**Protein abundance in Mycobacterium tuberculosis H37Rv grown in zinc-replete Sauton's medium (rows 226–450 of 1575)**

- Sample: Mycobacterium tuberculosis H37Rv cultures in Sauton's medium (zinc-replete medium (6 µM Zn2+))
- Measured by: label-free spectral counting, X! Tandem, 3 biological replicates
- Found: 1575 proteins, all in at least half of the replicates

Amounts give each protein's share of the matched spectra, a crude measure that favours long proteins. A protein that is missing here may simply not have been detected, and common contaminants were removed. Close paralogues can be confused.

gene	accession	name	abundance (%)
pstS3	P9WGT7	Phosphate-binding protein PstS 3	0.11
rplI	P9WH79	Large ribosomal subunit protein bL9	0.11
trxB	P9WHH1	Thioredoxin reductase	0.11
Rv3678c	I6YGW9	Conserved protein	0.11
Rv3722c	O69689	Aspartate aminotransferase	0.11
eno	P9WNL1	Enolase	0.11
mtcA1	P9WPJ7	Beta-carbonic anhydrase 1	0.11
rho	P9WHF3	Transcription termination factor Rho	0.11
mobA	P9WJQ9	Probable molybdenum cofactor guanylyltransferase	0.11
pknA	P9WI83	Serine/threonine-protein kinase PknA	0.11
mce1B	O07414	Mce-family protein Mce1B	0.11
Rv1638A	L7N673	Phage shock protein A (IM30)	0.11
Rv3699	O69667	2-heptyl-1-hydroxyquinolin-4(1H)-one methyltransferase	0.11
Rv2074	P9WLL7	F420H(2)-dependent biliverdin reductase	0.11
Rv3237c	O05882	Conserved protein	0.11
ffh	P9WGD7	Signal recognition particle protein	0.11
esxN	P9WNJ3	ESAT-6-like protein EsxN	0.11
clpP2	P9WPC3	ATP-dependent Clp protease proteolytic subunit 2	0.1
trpC	P9WFX7	Indole-3-glycerol phosphate synthase	0.1
Rv1875	O07754	Conserved protein	0.1
mmsA	O53816	methylmalonate-semialdehyde dehydrogenase (CoA acylating)	0.1
Rv1978	O53979	Conserved protein	0.1
espB	P9WJD9	ESX-1 secretion-associated protein EspB	0.1
murE	P9WJL3	UDP-N-acetylmuramoyl-L-alanyl-D-glutamate--2,6-diaminopimelate ligase	0.1
fadE2	P96831	Probable acyl-CoA dehydrogenase FadE2	0.1
eccB3	P9WNR3	ESX-3 secretion system ATPase EccB3	0.1
ahcY	P9WGV3	Adenosylhomocysteinase	0.1
Rv1480	P9WLX5	Uncharacterized protein Rv1480	0.1
Rv2696c	I6XF31	Conserved alanine and glycine and valine rich protein	0.1
rpiB	P9WKD7	Ribose-5-phosphate isomerase B	0.1
mtrA	P9WGM7	DNA-binding response regulator MtrA	0.1
rplB	P9WHA5	Large ribosomal subunit protein uL2	0.1
accD6	P9WQH5	Biotin-dependent acetyl-/propionyl-coenzyme A carboxylase beta6 subunit	0.1
Rv3046c	I6YF16	Conserved protein	0.1
lpqD	O50416	Probable conserved lipoprotein LpqD	0.1
Rv3920c	O53598	Conserved protein similar to jag protein	0.1
Rv2175c	O53509	DNA-binding protein Rv2175c	0.1
sigH	P9WGH9	ECF RNA polymerase sigma factor SigH	0.1
Rv0730	I6XW38	GCN5-related N-acetyltransferase	0.1
Rv2953	P9WGV5	Trans-acting enoyl reductase	0.1
rpsJ	P9WH67	Small ribosomal subunit protein uS10	0.099
carD	P9WJG3	RNA polymerase-binding transcription factor CarD	0.099
ftsZ	P9WN95	Cell division protein FtsZ	0.099
rpsF	P9WH31	Small ribosomal subunit protein bS6	0.099
Rv1056	O53404	Conserved protein	0.099
pyk	P9WKE5	Pyruvate kinase	0.099
gpmA	P9WIC9	2,3-bisphosphoglycerate-dependent phosphoglycerate mutase	0.098
mce1F	L0T2W6	Mce-family protein Mce1F	0.098
purC	P9WHN1	Phosphoribosylaminoimidazole-succinocarboxamide synthase	0.098
trpB	P9WFX9	Tryptophan synthase beta chain	0.097
ispD	P9WKG9	2-C-methyl-D-erythritol 4-phosphate cytidylyltransferase	0.097
pdtaR	P9WGM3	Transcriptional regulatory protein PdtaR	0.097
ideR	P9WMH1	Iron-dependent repressor IdeR	0.097
Rv3400	P9WKZ7	Beta-phosphoglucomutase	0.096
rplK	P9WHE5	Large ribosomal subunit protein uL11	0.095
ponA2	AL123456.3_prot_CCP46506.1_1907		0.095
mtcA2	P9WPJ9	Carbonic anhydrase 2	0.094
pyrH	P9WHK5	Uridylate kinase	0.093
nuoE	P9WIV5	NADH-quinone oxidoreductase subunit E	0.093
Rv1869c	P95146	Probable reductase	0.092
glyQS	P9WFV7	Glycine--tRNA ligase	0.092
korB	O53181	2-oxoglutarate oxidoreductase subunit KorB	0.092
Rv3718c	I6XI16	Conserved protein	0.091
echA14	P9WNN5	Probable enoyl-CoA hydratase EchA14	0.091
ilvC	P9WKJ7	Ketol-acid reductoisomerase (NADP(+))	0.091
arcA	P9WQ05	Arginine deiminase	0.091
pntAa	P96832	NAD(P) transhydrogenase subunit alpha part 1	0.091
Rv2623	P9WFD7	Universal stress protein Rv2623	0.09
ino1	P9WKI1	Inositol-3-phosphate synthase	0.09
lprK	O07417	Possible Mce-family lipoprotein LprK (Mce-family lipoprotein Mce1E)	0.09
ptpB	I6WXK4	Triple specificity protein phosphatase PtpB	0.09
Rv3169	O53319	Conserved protein	0.09
fprA	P9WIQ3	NADPH-ferredoxin reductase FprA	0.089
aceE	P9WIS9	Pyruvate dehydrogenase E1 component	0.089
gcvT	P9WN51	Aminomethyltransferase	0.089
fadE10	P9WQF7	Probable acyl-CoA dehydrogenase FadE10	0.089
khpA	P9WFM7	RNA-binding protein KhpA	0.089
cysK1	P9WP55	O-acetylserine sulfhydrylase	0.089
Rv2263	O53537	Possible oxidoreductase	0.089
secA1	P9WGP5	Protein translocase subunit SecA 1	0.089
kgd	P9WIS5	Multifunctional 2-oxoglutarate metabolism enzyme	0.088
Rv0120c	P9WNM9	Elongation factor G-like protein	0.088
Rv3720	O69687	Probable fatty acid methyltransferase Rv3720	0.088
guaB3	P9WKI5	Uncharacterized oxidoreductase Rv3410c	0.088
rpsK	P9WH65	Small ribosomal subunit protein uS11	0.088
fadB2	P9WNP7	3-hydroxybutyryl-CoA dehydrogenase	0.087
Rv1191	O05293	Conserved protein	0.087
rplN	P9WHD9	Large ribosomal subunit protein uL14	0.087
Rv2672	P71969	Possible secreted protease	0.086
vapB47	P9WF23	Antitoxin VapB47	0.086
moeA1	P9WJQ7	Molybdopterin molybdenumtransferase 1	0.085
mrp	P9WJN7	Iron-sulfur cluster carrier protein	0.085
Rv3575c	P96857	HTH-type transcriptional regulator Rv3575c	0.085
Rv0801	O06633	Conserved protein	0.085
lpqG	I6X7X3	Probable conserved lipoprotein LpqG	0.085
Rv1211	O05312	Conserved protein	0.085
lexA	P9WHR7	LexA repressor	0.084
ahpE	P9WIE3	Alkyl hydroperoxide reductase E	0.084
manB	L7N6A5	Mannose-1-phosphate guanylyltransferase	0.084
Rv3213c	O05853	Possible SOJ/para-related protein	0.084
ppa	P9WI55	Inorganic pyrophosphatase	0.084
Rv2226	P9WLH9	Uncharacterized protein Rv2226	0.084
eccB1	P9WNR7	ESX-1 secretion system ATPase EccB1	0.084
sodB	P9WGE7	Superoxide dismutase [Fe]	0.083
aroA	P9WPY5	3-phosphoshikimate 1-carboxyvinyltransferase	0.083
Rv1856c	P9WGQ1	Putative oxidoreductase Rv1856c	0.083
tpiA	P9WG43	Triosephosphate isomerase	0.083
echA16	I6YEH6	Probable enoyl-CoA hydratase EchA16 (Enoyl hydrase) (Unsaturated acyl-CoA hydratase) (Crotonase)	0.083
Rv1829	P9WLR5	Uncharacterized protein Rv1829	0.082
lppZ	I6Y293	Probable conserved lipoprotein LppZ	0.082
inhA	P9WGR1	Enoyl-[acyl-carrier-protein] reductase [NADH]	0.082
Rv2731	I6XF60	Conserved alanine and arginine rich protein	0.082
trpA	P9WFY1	Tryptophan synthase alpha chain	0.082
narL	P9WGM5	Probable transcriptional regulatory protein NarL	0.082
ddn	P9WP15	Deazaflavin-dependent nitroreductase	0.081
Rv0347	O06298	Probable conserved membrane protein	0.081
Rv2219	P9WLI1	Uncharacterized protein Rv2219	0.081
Rv1096	O53444	Possible glycosyl hydrolase	0.081
Rv0925c	I6Y946	Conserved protein	0.081
Rv1893	O07739	Uncharacterized protein	0.081
rplX	P9WHB7	Large ribosomal subunit protein uL24	0.081
Rv3788	P9WKW7	Uncharacterized protein Rv3788	0.08
Rv2694c	O07196	Conserved protein	0.08
Rv2971	P9WQA5	Aldo-keto reductase Rv2971	0.08
fadA4	P9WG69	Probable acetyl-CoA acetyltransferase	0.08
nrdR	P9WIZ1	Transcriptional repressor NrdR	0.08
asd	P9WNX5	Aspartate-semialdehyde dehydrogenase	0.08
clpP1	P9WPC5	ATP-dependent Clp protease proteolytic subunit 1	0.079
korA	O53182	2-oxoglutarate oxidoreductase subunit KorA	0.079
dapA	P9WP25	4-hydroxy-tetrahydrodipicolinate synthase	0.079
Rv2952	P9WIN3	Phthiotriol/phenolphthiotriol dimycocerosates methyltransferase	0.079
devR	P9WMF9	DNA-binding transcriptional activator DevR/DosR	0.078
echA5	I6Y4E8	Probable enoyl-CoA hydratase EchA5 (Enoyl hydrase) (Unsaturated acyl-CoA hydratase) (Crotonase)	0.078
trpS	P9WFT3	Tryptophan--tRNA ligase	0.078
end	P9WQ13	Probable endonuclease 4	0.078
lipI	P71668	Esterase LipI	0.078
Rv0458	P9WNY1	Probable aldehyde dehydrogenase	0.078
mshB	P9WJN3	1D-myo-inositol 2-acetamido-2-deoxy-alpha-D-glucopyranoside deacetylase	0.078
dnaJ2	P9WNV7	Chaperone protein DnaJ 2	0.078
fadB5	O07721	Possible oxidoreductase FadB5	0.077
Rv3197	O53343	Probable conserved ATP-binding protein ABC transporter	0.077
gabD1	P9WNX9	Succinate-semialdehyde dehydrogenase [NADP(+)] 1	0.077
Rv2129c	O33263	Probable oxidoreductase	0.077
cdh	P9WPG9	Probable CDP-diacylglycerol pyrophosphatase	0.077
arfA	P9WIU5	Peptidoglycan-binding protein ArfA	0.077
Rv1836c	P9WLQ9	Uncharacterized protein Rv1836c	0.077
Rv0795	P9WKH5	Insertion element IS6110 uncharacterized 12.0 kDa protein	0.077
Rv1703c	L0TAD5	Probable O-methyltransferase Rv1703c	0.077
espG5	O53943	ESX-5 secretion-associated protein EspG5	0.077
Rv2216	P9WGP7	Epimerase family protein Rv2216	0.077
ilvX	O53554	Putative acetolactate synthase large subunit IlvX	0.076
accE5	P96886	Biotin-dependent acetyl-/propionyl-coenzyme A carboxylase epsilon subunit	0.076
fmt	P9WND3	Methionyl-tRNA formyltransferase	0.076
Rv2895c	P9WL31	Uncharacterized protein Rv2895c	0.075
Rv2603c	P9WGA5	Probable transcriptional regulatory protein Rv2603c	0.075
rpoB	P9WGY9	DNA-directed RNA polymerase subunit beta	0.075
tkt	P9WG25	Transketolase	0.075
moaB2	O53897	MoaB/Mog domain-containing protein	0.075
folD	P9WG81	Bifunctional protein FolD	0.074
Rv2091c	P9WLJ5	Uncharacterized protein Rv2091c	0.074
Rv2778c	I6Y1P2	Conserved protein	0.074
AL123456.3_prot_CCP44330.1_657	AL123456.3_prot_CCP44330.1_657		0.074
Rv0361	O06311	Probable conserved membrane protein	0.073
otsA	P9WN11	Trehalose-6-phosphate synthase	0.073
mec	P9WHS1	CysO-cysteine peptidase	0.073
Rv2149c	P9WKD5	Purine nucleoside phosphorylase Rv2149c	0.073
espF	P9WJD1	ESX-1 secretion-associated protein EspF	0.072
cut7	P9WP43	Carboxylesterase Culp1	0.072
mpt63	P9WIP1	Immunogenic protein MPT63	0.071
Rv2345	P9WFJ5	UPF0603 protein Rv2345	0.071
rbpA	P9WHJ5	RNA polymerase-binding protein RbpA	0.071
glgP	P9WMW1	Glycogen phosphorylase	0.071
thrC	P9WG59	Threonine synthase	0.071
accD4	O53578	Biotin-dependent long chain acyl-coenzyme A carboxylase beta4 subunit	0.07
glpX	P9WN21	Fructose-1,6-bisphosphatase class 2	0.07
gabD2	P9WNX7	Putative succinate-semialdehyde dehydrogenase [NADP(+)] 2	0.07
efp	P9WNM3	Elongation factor P	0.07
sseA	P9WHF7	Putative thiosulfate sulfurtransferase SseA	0.07
mazG	P96379	Nucleoside triphosphate pyrophosphohydrolase	0.07
Rv1598c	O06592	Conserved protein	0.07
Rv0048c	P9WM87	Uncharacterized protein Rv0048c	0.07
glnB	P9WN31	Nitrogen regulatory protein P-II	0.07
rplM	P9WHE1	Large ribosomal subunit protein uL13	0.07
Rv0247c	O53669	Probable succinate dehydrogenase [iron-sulfur subunit] (Succinic dehydrogenase)	0.07
Rv2302	P9WLD5	Uncharacterized protein Rv2302	0.07
purM	I6Y4V6	Phosphoribosylformylglycinamidine cyclo-ligase	0.07
alaS	P9WFW7	Alanine--tRNA ligase	0.07
fadE19	I6Y0W5	Possible acyl-CoA dehydrogenase FadE19 (MMGC)	0.069
ftsE	O05779	Cell division ATP-binding protein FtsE	0.069
hspX	P9WMK1	Alpha-crystallin	0.069
AL123456.3_prot_CCP46111.1_1747	AL123456.3_prot_CCP46111.1_1747		0.068
csd	P9WQ69	Probable cysteine desulfurase	0.068
ettA	P9WQK3	Energy-dependent translational throttle protein EttA	0.068
echA8	P9WNN9	Probable enoyl-CoA hydratase EchA8	0.068
cmaA2	P9WPB5	Cyclopropane mycolic acid synthase 2	0.068
Rv2993c	I6Y276	Protein Rv2993c	0.068
Rv2721c	I6XF52	Possible conserved transmembrane alanine and glycine rich protein	0.068
Rv0042c	P71699	Possible transcriptional regulatory protein (Probably MarR-family)	0.068
rpoZ	P9WGY5	DNA-directed RNA polymerase subunit omega	0.068
Rv1060	O53408	SRPBCC family protein	0.068
Rv3850	P96227	Conserved protein	0.068
qcrA	P9WH23	Cytochrome bc1 complex Rieske iron-sulfur subunit	0.068
ggtB	P71750	Probable gamma-glutamyltranspeptidase GgtB (Gamma-glutamyltransferase) (Glutamyl transpeptidase)	0.067
fadE24	P95187	Probable acyl-CoA dehydrogenase FadE24	0.067
rpsQ	P9WH51	Small ribosomal subunit protein uS17	0.067
lpqL	P96264	Probable lipoprotein aminopeptidase LpqL	0.067
Rv2466c	O53193	Thioredoxin-like reductase Rv2466c	0.067
aroG	O53512	Phospho-2-dehydro-3-deoxyheptonate aldolase AroG	0.067
rplO	P9WHD7	Large ribosomal subunit protein uL15	0.067
ilvH	P9WKJ3	Putative acetolactate synthase small subunit	0.066
Rv0044c	P71701	Possible oxidoreductase	0.066
Rv0811c	I6X9V3	Conserved protein	0.065
mmaA4	Q79FX8	Hydroxymycolate synthase MmaA4	0.065
nuoI	P9WJG9	NADH-quinone oxidoreductase subunit I	0.065
moeZ	P9WMN7	Probable adenylyltransferase/sulfurtransferase MoeZ	0.065
Rv1301	P9WGC9	Putative threonylcarbamoyl-AMP synthase	0.065
Rv2969c	O33272	Possible conserved membrane or secreted protein	0.065
prcB	P9WHT9	Proteasome subunit beta	0.065
rnc	P9WH03	Ribonuclease 3	0.064
Rv0394c	P95202	Possible secreted protein	0.064
Rv3683	I6X827	Conserved protein	0.064
secA2	P9WGP3	Protein translocase subunit SecA 2	0.064
pknB	P9WI81	Serine/threonine-protein kinase PknB	0.064
fadD7	O07169	Probable fatty-acid-CoA ligase FadD7 (Fatty-acid-CoA synthetase) (Fatty-acid-CoA synthase)	0.064
esxL	P9WNJ5	ESAT-6-like protein EsxL	0.064